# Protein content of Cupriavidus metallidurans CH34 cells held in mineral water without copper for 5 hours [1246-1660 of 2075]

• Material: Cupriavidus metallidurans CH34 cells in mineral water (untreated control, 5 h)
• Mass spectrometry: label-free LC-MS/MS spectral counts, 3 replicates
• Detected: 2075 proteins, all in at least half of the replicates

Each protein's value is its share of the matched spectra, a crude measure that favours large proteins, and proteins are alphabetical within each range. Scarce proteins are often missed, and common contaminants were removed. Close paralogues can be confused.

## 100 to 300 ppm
• atpE (ATP synthase subunit c)
• cca (Multifunctional CCA protein)
• dcd (dCTP deaminase)
• dmpB (Metapyrocatechase)
• dut (Deoxyuridine 5'-triphosphate nucleotidohydrolase)
• folB (Dihydroneopterin aldolase)
• ftsY (Signal recognition particle receptor FtsY)
• glnK (Nitrogen regulatory protein PII-2)
• gltK (Glutamate and aspartate transporter subunit membrane component of ABC superfamily)
• grxC (Glutaredoxin)
• hypA (Hydrogenase maturation factor HypA)
• hypD1 (Hydrogenase maturation factor)
• kup (Probable potassium transport system protein Kup)
• llpE (Esterase/lipase/thioesterase)
• lolB (Outer-membrane lipoprotein LolB)
• nit (Nitrilase)
• pdxA (4-hydroxythreonine-4-phosphate dehydrogenase)
• phnF (Putative DNA-binding transcriptional regulator of phosphonate uptake and biodegradation)
• recN (DNA repair protein RecN)
• Rmet_0048 (Lipoprotein membrane protein)
• Rmet_0119 (tRNA_edit domain-containing protein)
• Rmet_0181 (Class I SAM-dependent methyltransferase)
• Rmet_0226 (Putative hydrolase of the alpha/beta superfamily)
• Rmet_0346 (Aminotransferase)
• Rmet_0518 (Cys-tRNA(Pro)/Cys-tRNA(Cys) deacylase)
• Rmet_0683 (Smr protein/MutS2 C-terminal)
• Rmet_0743 (Transcriptional regulator, LysR-family)
• Rmet_0849 (Rick_17kDa_Anti domain-containing protein)
• Rmet_0942 (Putative ADP-ribose pyrophosphatase)
• Rmet_0985 (N-acetyltransferase (GCN5-related))
• Rmet_1958 (OsmC-like protein)
• Rmet_2064 (Putative competence-damage protein)
• Rmet_2205 (Soluble lytic murein transglycosylase or related regulatory protein)
• Rmet_2255 (Cellulose biosynthesis protein, putative)
• Rmet_2613 (Alkaline phosphatase)
• Rmet_2888 (Putative bacterial luciferase-likee oxidoreductase protein)
• Rmet_3 (Bifunctional protein: Zn-dependent hydrolase including glyoxylases (N-terminal) and Rhodanese-related sulfurtransferase (C-terminal))
• Rmet_3067 (Znf/thioredoxin_put domain-containing protein)
• Rmet_3471 (Uncharacterized protein)
• Rmet_3585 (Putative two-component response regulator)
• Rmet_3608 (Transcriptional regulator, TetR-family)
• Rmet_3667 (3-oxoacid CoA-transferase, subunit A)
• Rmet_3827 (DUF938 domain-containing protein)
• Rmet_4484 (Bifunctional deaminase-reductase-like protein)
• Rmet_4510 (Membrane fusion protein of efflux pump HlyD family)
• Rmet_4574 (Acyl-CoA dehydrogenase protein)
• Rmet_5011 (Pyridine nucleotide-disulfide oxidoreductase)
• Rmet_5103 (Putative deaminase-reductase (RibD domain))
• Rmet_5532 (Putative transcriptional regulator, GntR-family (HTH))
• Rmet_5596 (Putative outer membrane lytic transglycosylase MltA-interacting MipA)
• Rmet_6076 (Uncharacterized protein)
• Rmet_6340 (Chlorite dismutase)
• rsuA (Pseudouridine synthase)
• tdcB (Putative threonine dehydratase)
• ybiC (Hydroxyacid dehydrogenase)
• yraO (Phosphoheptose isomerase)

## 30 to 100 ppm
• acpP (Acyl carrier protein)
• acxR (Sigma54 specific transcriptional regulator)
• alkK (Medium-chain-fatty-acid-CoA ligase (Medium-chain acyl-CoA synthetase))
• ampC (Beta-lactamase)
• arnC (Undecaprenyl-phosphate 4-deoxy-4-formamido-L-arabinose transferase ((Ara4FN transferase)(Glycosyl transferase, family 2)))
• arp3 (Ankyrin repeat protein (ANK))
• atpF (ATP synthase subunit b)
• atzB (Putative hydroxydechloroatrazine ethylaminohydrolase, AtzB (Hydroxyatrazine hydrolase))
• bcsG (Putative endoglucanase involved in cellulose biosynthesis)
• bglX (Beta-D-glucoside glucohydrolase, periplasmic)
• bhmT (Homocysteine S-methyltransferase)
• boxA (Benzoyl-CoA oxygenase component A)
• btuF (Vitamin B12 transporter subunit: periplasmic-binding component of ABC superfamily Cobalamin-binding protein (BtuF))
• bugT (Extra-cytoplasmic solute receptor)
• bvgA (Two component transcriptional regulator, LuxR family (Receiver domain) (BvgA-like))
• catD2 (3-oxoadipate enol-lactonase)
• cbbI1 (Ribose-5-phosphate isomerase A)
• cbbJ1 (Triosephosphate isomerase)
• cbbZ2 (Phosphoglycolate phosphatase)
• ccoN (Cytochrome-c oxidase)
• cheB1 (Protein-glutamate methylesterase/protein-glutamine glutaminase 1)
• cheY (Response regulator receiver domain protein)
• cmk (Cytidylate kinase)
• coaE (Dephospho-CoA kinase)
• coaX (Type III pantothenate kinase)
• cobD (Cobalamin biosynthesis protein CobD)
• codA (Cytosine deaminase)
• copB1 (CopB outer membrane protein involved in Cu(II)/Cu(I) resistance)
• copC1 (CopC Copper resistance protein, ''E set domains'' superfamily CopC Cu(II) binding protein)
• coxA (Cytochrome c oxidase subunit 1)
• cspA (Major cold shock protein)
• ctaA (Cytochrome c oxidase assembly)
• cupA (P-type ATPase CupA)
• cupC (Copper chaperone, heavy metal ion binding (Modular protein))
• cysB (DNA-binding protein transcriptional dual regulator, O-acetyl-L-serine-binding protein)
• cysN (Sulfate adenylyltransferase)
• dacB (D-Alanyl-D-alanine carboxypeptidase, S13 family)
• dapF (Diaminopimelate epimerase)
• dctD (Response regulator of C4-dicarboxylate transportsystem)
• def (Peptide deformylase)
• dnaE (DNA-directed DNA polymerase)
• dnaG (DNA primase)
• erpA (Putative iron-sulfur cluster insertion protein ErpA)
• fdhB (Formate dehydrogenase iron-sulfur subunit)
• feoB (Ferrous iron transport protein B)
• fkpB (Peptidyl-prolyl cis-trans isomerase)
• folE (GTP cyclohydrolase I)
• frmC (S-formylglutathione hydrolase)
• ftsI (Peptidoglycan D,D-transpeptidase FtsI)
• garD (Galactarate dehydratase)
• garL (Alpha-dehydro-beta-deoxy-D-glucarate aldolase)
• gatA3 (Amidase)
• glnG (DNA-binding transcriptional regulator NtrC)
• glpK (Glycerol kinase)
• gpmB (Phosphoglycerate mutase 2 protein)
• gspE (Type II secretion system protein E)
• gspL (General secretion pathway protein L)
• gst1 (Glutathione S-transferase)
• guaD (Guanine deaminase)
• hemF (Oxygen-dependent coproporphyrinogen-III oxidase)
• hflX (GTPase HflX)
• hmgA (Homogentisate 1,2-dioxygenase)
• holB (DNA polymerase III, delta prime subunit)
• hoxZ (HoxZ Probable membrane-bound Ni/Fe-hydrogenase-linked b-type cytochrome (Belongs to CMGI-2))
• hpcD (5-carboxymethyl-2-hydroxymuconate isomerase)
• hpnN (Putative transporter, exporter RND family)
• hslV (ATP-dependent protease subunit HslV)
• htpX (Protease HtpX homolog)
• ihfB (Integration host factor subunit beta)
• iscR (Transcriptional regulator of iron sulfur clusterassembly)
• ispE (4-diphosphocytidyl-2-C-methyl-D-erythritol kinase)
• kgtP (Alpha-ketoglutarate transporter)
• lexA (LexA repressor)
• livM1 (Leucine/isoleucine/valine transporter subunit, membrane component of ABC superfamily)
• livM2 (Leucine/isoleucine/valine transporter subunit, membrane component of ABC superfamily)
• livM5 (ABC-type transporter, permease component)
• lolE (ABC-type transporter involved in lysophospholipase L1 biosynthesis, permease component)
• lptA (Lipopolysaccharide export system protein LptA)
• lpxB (Lipid-A-disaccharide synthase)
• lpxK (Tetraacyldisaccharide 4'-kinase)
• lysR (Transcriptional regulator, LysR-family)
• merA (Mercuric reductase)
• metW (Methionine biosynthesis protein MetW)
• metXS (Homoserine O-succinyltransferase)
• mmfD (Secreted protein (Tn6048))
• moaE (MPT synthase subunit 2)
• moeB (Molybdopterin synthase sulfurylase)
• msrB (Peptide methionine sulfoxide reductase MsrB)
• mutL (DNA mismatch repair protein MutL)
• mutS (DNA mismatch repair protein MutS)
• nadA (Quinolinate synthase A)
• nlpD (Putative peptidase, M23B subfamily)
• nnrD (Bifunctional NAD(P)H-hydrate repair enzyme)
• nrdR (Transcriptional repressor NrdR)
• nusB (Transcription antitermination protein NusB)
• ompB (Histidine kinase)
• ompP2 (Outer membrane protein (Porin involved in diffusion of small hydrophilic molecules))
• otsB (Trehalose 6-phosphate phosphatase)
• paaK (Phenylacetate--CoA ligase)
• parE (DNA topoisomerase 4 subunit B)
• pcaB (3-carboxy-cis,cis-muconate cycloisomerase)
• phhB (Putative pterin-4-alpha-carbinolamine dehydratase)
• phoR (Phosphate regulon sensor protein PhoR)
• pilN (Tfp pilus assembly protein PilN)
• pilO (Type IV pilus assembly protein PilO)
• pldB (Lysophospholipase)
• proP (Proline/glycine betaine transporter: Permease of the major facilitator superfamily (MFS) MFS transporter, MHS family)
• prx5 (Peroxiredoxin/glutaredoxin, Thioredoxin reductase)
• pspE2 (Rhodanese-related sulfurtransferase)
• pstC (Phosphate transport system permease protein)
• pth (Peptidyl-tRNA hydrolase)
• pxpA (5-oxoprolinase subunit A)
• pykA2 (Pyruvate kinase)
• qseB (DNA-binding response regulator in two-component regulatory system with QseC)
• queA (S-adenosylmethionine:tRNA ribosyltransferase-isomerase)
• radA (DNA repair protein RadA)
• rbbA (Fused ribosome-associated ATPase: ATP-binding protein ATP-binding protein membrane protein)
• rbfA (Ribosome-binding factor A)
• recJ (Single-stranded-DNA-specific exonuclease RecJ)
• recR (Recombination protein RecR)
• relA ((P)ppGpp synthetase I/GTP pyrophosphokinase)
• rfbD (dTDP-4-dehydrorhamnose reductase)
• ribF (Riboflavin biosynthesis protein)
• rimP (Ribosome maturation factor RimP)
• Rmet_0005 (Putative metal-dependent amidohydrolase (TAT secreted))
• Rmet_0056 (DUF484 family protein)
• Rmet_0086 (Putative sulfurtransferase (Rhodanese-like protein))
• Rmet_0110 (HAD-superfamily hydrolase, subfamily IA)
• Rmet_0133 (DUF1775 domain-containing protein)
• Rmet_0147 (Peptidase family M48)
• Rmet_0157 (3-deoxy-D-manno-oct-2-ulosonic acid (Kdo) hydroxylase)
• Rmet_0167 (4HBT domain-containing protein)
• Rmet_0235 (Transmembrane protein)
• Rmet_0244 (Phosphotransferase system, fructose-specific component IIA)
• Rmet_0267 (SURF1-like protein)
• Rmet_0284 (Putative methyltransferase)
• Rmet_0294 (Putative GTPase)
• Rmet_0296 (Peptidase S16, lon-like protein)
• Rmet_0306 (LPS export ABC transporter periplasmic protein LptC)
• Rmet_0312 (Putative transporter)
• Rmet_0343 (Putative transcriptional regulator)
• Rmet_0370 (GBBH-like_N domain-containing protein)
• Rmet_0377 (DUF502 domain-containing protein)
• Rmet_0431 (Uncharacterized protein)
• Rmet_0465 (DNA-binding response regulator in two-component regulatory system with Rmet_0464)
• Rmet_0528 (Putative DNA-binding transcriptional regulator (LysR-family))
• Rmet_0547 (Putative membrane protein)
• Rmet_0593 (Cytochrome c domain-containing protein)
• Rmet_0596 (Putative transmembrane transcriptional regulator (Anti-sigma factor))
• Rmet_0603 (Putative integral membrane sensor protein)
• Rmet_0663 (TPM_phosphatase domain-containing protein)
• Rmet_0664 (TPM_phosphatase domain-containing protein)
• Rmet_0687 (Probable lipoprotein transmembrane putative exported protein)
• Rmet_0706 (DUF1854 domain-containing protein)
• Rmet_0733 (Deacetylase, histone deacetylase family)
• Rmet_0756 (Glycosyltransferase involved in cell wall biogenesis)
• Rmet_0779 (dTTP/UTP pyrophosphatase)
• Rmet_0821 (Phenazine biosynthesis PhzC/PhzF protein)
• Rmet_0847 (Serine protease)
• Rmet_0853 (Serine/threonine protein phosphatase)
• Rmet_0867 (GGDEF family protein)
• Rmet_0869 (FAD dependent oxidoreductase)
• Rmet_0871 (Methyltranfer_dom domain-containing protein)
• Rmet_0894 (Transcriptional regulator, LysR-family)
• Rmet_0946 (Putative acyl dehydratase with a MaoC-like domain)
• Rmet_0988 (Cytochrome c553)
• Rmet_0996 (Peptidase S8 and S53, subtilisin, kexin, sedolisin)
• Rmet_1006 (Phospholipase A1)
• Rmet_1048 (Alpha-E domain-containing protein)
• Rmet_1054 (DUF1330 domain-containing protein)
• Rmet_1064 (Putative metal-dependent phosphoesterase (PHP family))
• Rmet_1065 (Putative translation factor (SUA5))
• Rmet_1140 (NAD binding site:FAD dependent oxidoreductase)
• Rmet_1152 (Transcriptional regulator, LuxR family)
• Rmet_1158 (RidA family protein)
• Rmet_1167 (Transcriptional regulator, MerR family)
• Rmet_1198 (Putative 20S proteasome, A and B subunits)
• Rmet_1205 (Transcriptional regulator, IclR family)
• Rmet_1225 (Alpha/beta hydrolase fold protein)
• Rmet_1319 (4-hydroxy-2-oxovalerate aldolase 1)
• Rmet_1320 (Acetaldehyde dehydrogenase 1)
• Rmet_1578 (Penicillin amidase or acylase)
• Rmet_1599 (Cytochrome c, class I)
• Rmet_1608 (Oxidoreductase, FAD linked, C-terminal domain protein)
• Rmet_1640 (ABC-type transporter, periplasmic component possible urea/short-chain amide ABC transporter up with Au)
• Rmet_1760 (Alpha/beta hydrolase fold)
• Rmet_1795 (Transcriptional regulator, LysR-family)
• Rmet_1836 (3-oxo-tetronate kinase)
• Rmet_1845 (Putative peptidase, S33 family)
• Rmet_1846 (SDR family oxidoreductase)
• Rmet_1848 (Ribulose-5-phosphate 4-epimerase or aldolase)
• Rmet_1871 (Putative transcription regulator (MarR family))
• Rmet_1874 (TRAP-type transporter, periplasmic component / DctP analogue)
• Rmet_1905 (Transcriptional regulator, LacI-family)
• Rmet_1938 (DUF3830 family protein)
• Rmet_1968 (Xcc1710-like domain-containing protein)
• Rmet_1974 (DUF47 domain-containing protein)
• Rmet_2035 (Putative transcriptional regulator (ScpB/YpuH-like))
• Rmet_2071 (Probable Fe(2+)-trafficking protein)
• Rmet_2141 (Predicted esterase of the alpha-beta hydrolase superfamily)
• Rmet_2161 (Piwi domain-containing protein)
• Rmet_2176 (L-ornithine N(alpha)-acyltransferase)
• Rmet_2198 (Acid-CoA ligase)
• Rmet_2343 (PINc domain-containing protein)
• Rmet_2373 (Uncharacterized protein)
• Rmet_2411 (EF-P arginine rhamnosyltransferase)
• Rmet_2490 (Putative citrate lyase beta subunit (CitE))
• Rmet_2497 (Spermidine synthase-like protein)
• Rmet_2580 (Putative DNA-binding transcriptional regulator (LysR-type))
• Rmet_2628 (Transmembrane protein)
• Rmet_2638 (Putative ATP-ase)
• Rmet_2669 (Uncharacterized protein)
• Rmet_2692 (Alpha-methylacyl-CoA racemase)
• Rmet_2711 (Type I secretion outer membrane efflux protein (TolC-like))
• Rmet_2772 (Outer membrane protein)
• Rmet_2776 (GCN5-related N-acetyltransferase)
• Rmet_2792 (EVE domain-containing protein)
• Rmet_2795 (Enoyl-CoA hydratase/isomerase)
• Rmet_2800 (Putative inner membrane protein)
• Rmet_2832 (Uncharacterized protein)
• Rmet_2910 (GCN5-related N-acetyltransferase)
• Rmet_2978 (Flavin reductase-like, FMN-binding protein)
• Rmet_2983 (Ribosomal RNA small subunit methyltransferase E)
• Rmet_2985 (Putative barstar (Ribonuclease inhibitor))
• Rmet_3055 (Putative TonB-like protein)
• Rmet_3081 (Oxidoreductase (2,5-didehydrogluconate reductase))
• Rmet_3207 (Aldehyde dehydrogenase (NAD(+)))
• Rmet_3211 (Uncharacterized protein)
• Rmet_3232 (GTP cyclohydrolase 1 type 2 homolog)
• Rmet_3284 (Cytochrome c4)
• Rmet_3342 (DUF488 domain-containing protein)
• Rmet_3357 (DNA-binding protein)
• Rmet_3358 (Multi-ubiquitin domain-containing protein)
• Rmet_3368 (N-acetyltransferase domain-containing protein)
• Rmet_3374 (DUF1835 domain-containing protein)
• Rmet_3380 (Ca2+ sensor (EF-Hand superfamily))
• Rmet_3424 (Cytochrome c551/c552 h16_A3570)
• Rmet_3443 (N-carbamoyl-L-amino-acid amidohydrolase)
• Rmet_3446 (Transcriptional regulator, LysR-family)
• Rmet_3453 (Metalloprotease)
• Rmet_3468 (RF_PROK_I domain-containing protein)
• Rmet_3492 (Esterase/lipase)
• Rmet_3552 (4HBT domain-containing protein)
• Rmet_3581 (Putative multidrug RND transporter, membrane fusion protein (AcrA-MtdA-HylD family))
• Rmet_3616 (Osmotically inducible protein (OsmC-like))
• Rmet_3639 (Transcriptional regulator, IclR family)
• Rmet_3647 (Dodecin domain-containing protein)
• Rmet_3668 (3-oxoacid CoA-transferase, subunit B)
• Rmet_3680 (Response regulator receiver domain protein (CheY-like))
• Rmet_3730 (FUSC family protein)
• Rmet_3828 (Metal-dependent phosphohydrolase, HD subdomain protein)
• Rmet_3937 (Putative transcriptional regulator)
• Rmet_3975 (Branched-chain amino acid ABC transporter substrate-binding protein)
• Rmet_3982 (Putative short-chain dehydrogenase/reductase)
• Rmet_4162 (Response regulator, OmpR-family)
• Rmet_4163 (LysM domain-containing protein)
• Rmet_4165 (Lipoprotein vacJ)
• Rmet_4201 (Aminotransferase, PLP-dependent)
• Rmet_4352 (NTP_transf_9 domain-containing protein)
• Rmet_4389 (3-oxoacyl-(Acyl-carrier-protein) synthase II)
• Rmet_4512 (Protein CyaE)
• Rmet_4524 (Negative transcriptional regulator)
• Rmet_4527 (Spermine synthase)
• Rmet_4547 (Outer membrane porin signal peptide protein)
• Rmet_4572 (Putative GTP cyclohydrolase II)
• Rmet_4613 (Acyl-CoA dehydrogenase-like protein)
• Rmet_4636 (Putative cytochrome c)
• Rmet_4638 (Putative Glycosyl hydrolase, BNR repeat protein)
• Rmet_4738 (Putative mannose-6-phosphate isomerase (With a Cupin 2, conserved barrel))
• Rmet_4740 (GCN5-related N-acetyltransferase)
• Rmet_4746 (AMP-dependent synthetase and ligase (Putative o-succinylbenzoate--CoA synthetase))
• Rmet_4753 (Uncharacterized protein)
• Rmet_4765 (Putative inner membrane protein)
• Rmet_4775 (Putative ABC transporter substrate binding protein)
• Rmet_4787 (Putative amidase)
• Rmet_4804 (NAD-dependent epimerase/dehydratase)
• Rmet_4813 (Putative short-chain dehydrogenase/reductase SDR)
• Rmet_4833 (DUF1844 domain-containing protein)
• Rmet_4869 (Transcriptional regulator, LysR family)
• Rmet_4872 (BON domain-containing protein)
• Rmet_4894 (Cyclic nucleotide-regulated FAD-dependent pyridine nucleotide-disulphide oxidoreductase)
• Rmet_4906 (Putative dioxygenase/Glyoxalase, bleomycin resistance protein)
• Rmet_4907 (Putative isomerase/hydrolase putative Fumarylacetoacetate (FAA) hydrolase)
• Rmet_4989 (Putative endonuclease/exonuclease/phosphatase)
• Rmet_5043 (Phasin_2 domain-containing protein)
• Rmet_5068 (Putative acetyltransferase, GNAT family)
• Rmet_5086 (FAD dependent oxidoreductase)
• Rmet_5087 (Microcystinase C)
• Rmet_5094 (Enoyl-CoA hydratase)
• Rmet_5097 (Dihydrodipicolinate synthetase)
• Rmet_5158 (Acyl-CoA ligase putative o-succinylbenzoate-CoA ligase)
• Rmet_5184 (Putative esterase putative phenylacetic acid degradation-related)
• Rmet_5200 (Putative glyoxalase/bleomycin resistance protein/dihydroxybiphenyl dioxygenase)
• Rmet_5309 (Histidine kinase)
• Rmet_5335 (Putative metallo-beta-lactamase putative exported protein)
• Rmet_5336 (Adenosine specific kinase)
• Rmet_5355 (DUF2950 domain-containing protein)
• Rmet_5386 (Lipoprotein)
• Rmet_5392 (Two component transcriptional regulator, winged helix family ygiX)
• Rmet_5432 (Acetyl-CoA acetyltransferase)
• Rmet_5438 (AMP-dependent synthetase and ligase)
• Rmet_5570 (DUF6630 domain-containing protein)
• Rmet_5578 (PepSY domain-containing protein)
• Rmet_5614 (CDP-diacylglycerol phosphatidylhydrolase)
• Rmet_5655 (Lipoprotein)
• Rmet_5667 (Cardiolipin synthase N-terminal domain-containing protein)
• Rmet_5752 (Uncharacterized protein)
• Rmet_5779 (Uncharacterized protein)
• Rmet_5780 (VIT family protein)
• Rmet_5798 (Two component transcriptional regulator, winged helix family)
• Rmet_5809 (Ribonuclease BN, putative)
• Rmet_5884 (GCN5-related N-acetyltransferase)
• Rmet_5886 (Outer membrane protein, OmpW family)
• Rmet_5895 (L-carnitine dehydratase/bile acid-inducible protein F)
• Rmet_5919 (PNPLA domain-containing protein)
• Rmet_5928 (Putative membrane carboxypeptidase (Penicillin-binding) transmembrane protein)
• Rmet_5933 (DUF3047 domain-containing protein)
• Rmet_5938 (Rhodanese domain-containing protein)
• Rmet_5997 (Cytosine deaminase-like metal-dependent amidohydrolase)
• Rmet_6035 (Nucleotidyl transferase AbiEii/AbiGii toxin family protein)
• Rmet_6081 (Uncharacterized protein)
• Rmet_6326 (SIR2_2 domain-containing protein)
• Rmet_6339 (Cupin 2 conserved barrel domain protein (0rf25))
• Rmet_6396 (Uncharacterized protein)
• rpmD (Large ribosomal subunit protein uL30)
• rpmJ (Large ribosomal subunit protein bL36)
• rpoZ (DNA-directed RNA polymerase subunit omega)
• rpsU2 (Small ribosomal subunit protein bS21B)
• rsgA (Small ribosomal subunit biogenesis GTPase RsgA)
• rutE (Putative NADH dehydrogenase/NAD(P)H nitroreductase Rmet_1009)
• ruvA (Holliday junction branch migration complex subunit RuvA)
• sco2 (Cytochrome oxidase assembly protein, Sco1/SenC family)
• selD (Selenide, water dikinase)
• sorA (Sulfite:cytochrome c oxidoreductase subunit A)
• spoT (Bifunctional (P)ppGpp synthetase II and guanosine-3',5'-bis pyrophosphate 3'-pyrophosphohydrolase)
• tag (3-methyl-adenine DNA glycosylase I, constitutive)
• tar (Methyl-accepting chemotaxis protein II (MCP-II) (Aspartate chemoreceptor protein))
• tgt (Queuine tRNA-ribosyltransferase)
• thiE (Thiamine monophosphate synthase)
• tmoD (Toluene-4-monooxygenase system protein D)
• tolR (Membrane spanning protein in TolA-TolQ-TolR complex)
• trmB (tRNA (guanine-N(7)-)-methyltransferase)
• tsaD (tRNA N6-adenosine threonylcarbamoyltransferase)
• tyrA (Prephenate dehydrogenase)
• ubiJ (Ubiquinone biosynthesis accessory factor UbiJ)
• ureC (Urease subunit alpha)
• ureE (Urease accessory protein UreE)
• uspA11 (UspA, universal stress protein (Tn6050))
• uspA12 (Universal stress protein)
• xdhA (Xanthine dehydrogenase, iron-sulfur cluster and FAD-binding subunit A)
• ybbA (Putative transporter, ATP-binding component (ABC superfamily))
• ycaJ (Replication-associated recombination protein A)
• yejA (ABC superfamily transporter subunit (Periplasmic-binding component))
• yejB (ABC superfamily transporter subunit (Permease component))
• ygbJ (Putative dehydrogenase, with NAD(P)-binding Rossmann-fold domain)
• yhgF (Putative RNA-binding transcription accessory protein)
• yjgP (Lipopolysaccharide export system permease protein LptF)
• yqjG (S-transferase)
• zntA (ZntA, P-type ATPase involved in Zn(II), Cd(II), Tl(I) and Pb(II) resistance)